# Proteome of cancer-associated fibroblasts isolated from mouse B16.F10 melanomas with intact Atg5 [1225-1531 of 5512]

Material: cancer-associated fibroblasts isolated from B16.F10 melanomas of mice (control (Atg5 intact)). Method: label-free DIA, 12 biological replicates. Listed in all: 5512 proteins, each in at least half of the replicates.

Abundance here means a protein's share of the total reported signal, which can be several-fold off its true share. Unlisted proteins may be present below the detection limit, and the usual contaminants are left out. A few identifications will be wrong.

| symbol | share (ppm) |
| --- | --- |
| Pakap | 100 |
| Btf3l4 | 100 |
| Nt5c | 100 |
| Birc6 | 100 |
| Kpna4 | 100 |
| Amdhd2 | 100 |
| Erp29 | 100 |
| Surf4 | 100 |
| Slc2a1 | 100 |
| Gmpr2 | 99 |
| Cbr1 | 99 |
| Dnaja1 | 99 |
| Fkbp5 | 99 |
| Pgk2 | 99 |
| Mrps24 | 99 |
| Nt5c2 | 99 |
| Crmp1 | 99 |
| Ap1b1 | 99 |
| Atrx | 99 |
| Nnmt | 99 |
| Lxn | 99 |
| Pitrm1 | 98 |
| Hp1bp3 | 98 |
| Mmut | 98 |
| Gtf2i | 98 |
| Slc1a5 | 98 |
| Lrpprc | 98 |
| Uprt | 98 |
| Mrps5 | 98 |
| Eftud2 | 98 |
| Nploc4 | 98 |
| Gpd1 | 98 |
| Pcyox1 | 98 |
| Ddi2 | 98 |
| Slc30a7 | 98 |
| Rragb/Rraga | 98 |
| Slirp | 98 |
| Alg1 | 97 |
| Cul1 | 97 |
| Sdhb | 97 |
| Myof | 97 |
| Eogt | 97 |
| Pcmt1 | 97 |
| Emc7 | 97 |
| Psmg3 | 97 |
| Sart3 | 97 |
| Nudt5 | 97 |
| Nudt21 | 97 |
| Ppp2r2a | 97 |
| Pcyt1a | 96 |
| Glg1 | 96 |
| Imp4 | 96 |
| Mri1 | 96 |
| Akr7a2 | 96 |
| Ndufa7 | 96 |
| Ccdc47 | 96 |
| Snrnp200 | 96 |
| Crk | 96 |
| Ipo9 | 96 |
| Heatr1 | 96 |
| Stx18 | 95 |
| Papss1 | 95 |
| Cand2 | 95 |
| Sorbs3 | 95 |
| Ap1s1 | 95 |
| Ctps1 | 95 |
| Dock7 | 95 |
| Timm23 | 95 |
| Cpne1 | 95 |
| Timm50 | 95 |
| ENSEMBL:ENSBTAP00000032840 | 94 |
| Cluh | 94 |
| Cops5 | 94 |
| Gclc | 94 |
| Prrc2c | 94 |
| Nop2 | 94 |
| Qdpr | 94 |
| Acad9 | 94 |
| Prpsap1 | 94 |
| Itgb1 | 94 |
| Purg/Purb | 94 |
| Atad1 | 94 |
| Arl6ip4 | 94 |
| Smc3 | 94 |
| Eng | 93 |
| Lactb2 | 93 |
| Epdr1 | 93 |
| Gnai2 | 93 |
| Sltm | 93 |
| Acyp1 | 93 |
| Ndufa8 | 93 |
| Hsd17b10 | 93 |
| Ak1 | 93 |
| Dad1 | 92 |
| Scp2 | 92 |
| ENSEMBL:ENSBTAP00000018574 | 92 |
| Nes | 92 |
| Atp5if1 | 92 |
| Ndufa4 | 92 |
| Mrpl13 | 92 |
| Npepps | 92 |
| Dctn1 | 92 |
| Pgm2 | 92 |
| Repin1 | 91 |
| Sdf2 | 91 |
| Dusp3 | 91 |
| Psip1 | 91 |
| Apeh | 91 |
| Comtd1 | 91 |
| Lrrc47 | 91 |
| Ctnnd1 | 91 |
| Aup1 | 91 |
| Ube2k | 91 |
| Ubr1 | 91 |
| Dnm1l | 91 |
| Gpt | 91 |
| Actr1a | 91 |
| Csnk2b | 91 |
| Tmed7 | 90 |
| Ap2s1 | 90 |
| Ndufb9 | 90 |
| RtcA | 90 |
| Ubtf | 90 |
| Trnt1 | 90 |
| Cyb5b | 90 |
| Cyfip1 | 90 |
| Myef2 | 90 |
| Ddx19a | 89 |
| Ttll12 | 89 |
| H2bc21/H2bc26/H2bu2 | 89 |
| Dnajc7 | 89 |
| Tax1bp3 | 89 |
| Rbx1 | 89 |
| Rps6ka3 | 89 |
| Gapvd1 | 89 |
| Pacs1 | 89 |
| Smc4 | 89 |
| Wbp11 | 89 |
| Nipsnap1 | 89 |
| Mylk | 89 |
| Cd2ap | 89 |
| Nceh1 | 89 |
| Wasl | 88 |
| Zc3hav1 | 88 |
| Eif4a2 | 88 |
| Chchd2 | 88 |
| Atad3a | 88 |
| Ppt1 | 88 |
| Sh3pxd2b | 88 |
| Cbx1 | 88 |
| Plxnb2 | 88 |
| Cdk2/Cdk3 | 88 |
| Ppp6c | 87 |
| Naxe | 87 |
| Pycr3 | 87 |
| Clasp2 | 87 |
| Pqbp1 | 87 |
| Ap1g1 | 87 |
| Prmt5 | 87 |
| Ubfd1 | 87 |
| Ddx56 | 87 |
| Epb41l5 | 87 |
| Flnc | 87 |
| Pmm2 | 87 |
| Ssr1 | 86 |
| Sf3b6 | 86 |
| Sf3a2 | 86 |
| Slc39a7 | 86 |
| Cdc42bpg | 86 |
| Fcsk | 86 |
| Eif3l | 86 |
| Wdfy1 | 86 |
| Acta1/Actc1 | 86 |
| Carhsp1 | 86 |
| Csk | 86 |
| Dus3l | 86 |
| Cenpv | 86 |
| Khsrp | 86 |
| Mogs | 86 |
| Arl6ip1 | 86 |
| Mlkl | 86 |
| Aacs | 86 |
| Sf1 | 85 |
| Rpa2 | 85 |
| Osbpl11 | 85 |
| Kif4 | 85 |
| Eef1a2 | 85 |
| Tia1 | 85 |
| Psmd9 | 85 |
| Pygm | 85 |
| Nptn | 85 |
| Rab3gap2 | 85 |
| Gss | 85 |
| Stim1 | 85 |
| Srp54 | 85 |
| Mapk4/Mapk1/Mapk3/… | 85 |
| Myg1 | 85 |
| Atpaf1 | 85 |
| Ncbp1 | 85 |
| Lpp | 85 |
| P4ha1 | 85 |
| Rad21l1/Rad21 | 85 |
| Pgpep1 | 84 |
| Snta1 | 84 |
| Dpp7 | 84 |
| Ccnt1 | 84 |
| Xrcc5 | 84 |
| Coq6 | 84 |
| Arf6 | 83 |
| Pi4k2a | 83 |
| ENSEMBL:ENSBTAP00000007350 | 83 |
| Gtf2f2 | 83 |
| Lsm12 | 83 |
| Appl1 | 83 |
| Rhot1 | 83 |
| Kat7 | 83 |
| Tes | 82 |
| Luc7l3 | 82 |
| Smarcb1 | 82 |
| Ranbp3 | 82 |
| Lrrfip1 | 82 |
| Erlin2 | 82 |
| Thumpd3 | 82 |
| Ap3d1 | 82 |
| Snx3 | 82 |
| Nsun2 | 82 |
| Polrmt | 82 |
| Dtymk | 82 |
| Gorasp2 | 82 |
| Polr1a | 82 |
| Rap2b | 81 |
| Nop14 | 81 |
| Slc25a1 | 81 |
| Otub1 | 81 |
| Efhd2 | 81 |
| Ago2/Ago3/Ago1 | 81 |
| Ckap4 | 81 |
| Uba3 | 81 |
| Nfs1 | 81 |
| Drg2 | 81 |
| Sco1 | 81 |
| Sardh | 81 |
| Dctn6 | 80 |
| Gtpbp4 | 80 |
| Xpo5 | 80 |
| Kpna2 | 80 |
| Nat10 | 80 |
| Lmnb2 | 80 |
| Ilf2 | 80 |
| Sh3pxd2a | 80 |
| Gsk3b | 80 |
| Fhod1 | 80 |
| Stt3a | 80 |
| Polr2b | 80 |
| Gcn1 | 79 |
| Ahcyl2 | 79 |
| Txn2 | 79 |
| Emb | 79 |
| Pdxdc1 | 79 |
| Nudcd1 | 79 |
| Lsm6 | 79 |
| Ak3 | 79 |
| Tomm70 | 79 |
| Mgst1 | 79 |
| Mmgt1 | 79 |
| Sf3a1 | 79 |
| Pitpna | 79 |
| Nmral1 | 79 |
| Aarsd1 | 79 |
| Seh1l | 79 |
| Gar1 | 79 |
| Pecr | 79 |
| Nup35 | 79 |
| Rab5b | 79 |
| Tamm41 | 79 |
| Gls | 79 |
| Hsd17b8 | 79 |
| Sfxn1 | 78 |
| Xrcc6 | 78 |
| Tmf1 | 78 |
| Pgrmc1 | 78 |
| Dpp3 | 78 |
| Tubb3 | 78 |
| Abhd12 | 78 |
| Adi1 | 78 |
| Bzw2 | 78 |
| Gys1 | 78 |
| Ptrh2 | 78 |
| Ndufb10 | 78 |
| Rdh14 | 78 |
| Wdr77 | 78 |
| Ciao1 | 78 |
| Galk2 | 77 |
| Sparc | 77 |
| Pdhx | 77 |
| Gfm1 | 77 |
| Tmem106b | 77 |
| Stx12 | 77 |
| Smg8 | 77 |
| Eif3j1/Eif3j2 | 77 |
| Src | 77 |
| QNG1 | 77 |
| Acin1 | 77 |
| Usp19 | 77 |
| Dbt | 77 |
| Psmd5 | 77 |
| Acsl4 | 77 |